# 5-Acetylamino-6-amino-3-methyluracil

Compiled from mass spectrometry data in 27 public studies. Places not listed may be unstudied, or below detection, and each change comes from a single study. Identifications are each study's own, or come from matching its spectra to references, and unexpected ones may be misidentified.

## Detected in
- blood plasma (Homo sapiens) — 12 studies
- feces (Homo sapiens) — 5 studies
- urine (Homo sapiens) — 4 studies
- feces (microbial community with Homo sapiens) — 2 studies
- blood serum (Homo sapiens) — 1 study
- thyroid (Homo sapiens) — 1 study
- cerebrospinal fluid (Homo sapiens) — 1 study
- vitreous humor (Homo sapiens) — 1 study
- liver (Mus musculus) — 1 study
- cerebral cortex (Rattus norvegicus) — 1 study
- small intestine lumen (microbial community with Homo sapiens) — 1 study
- stool (microbial community with Homo sapiens) — 1 study

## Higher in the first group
- current smokers vs never smokers — blood plasma of adults aged 40-80 years from the SPIROMICS cohort — 1.7x (n=57)
- former smokers vs never smokers — blood plasma of adults aged 40-80 years from the SPIROMICS cohort — 1.6x (n=57)

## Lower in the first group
- 4-day vegetarian diet vs habitual omnivorous diet — blood plasma of healthy omnivorous adult women — 11x (n=35)
- septic shock with gram-negative bloodstream infection vs ICU controls — blood plasma of adult intensive care unit patients — 4.3x (n=21)
- 4-day vegetarian diet vs habitual omnivorous diet — urine of healthy omnivorous adult women — 14x (n=35)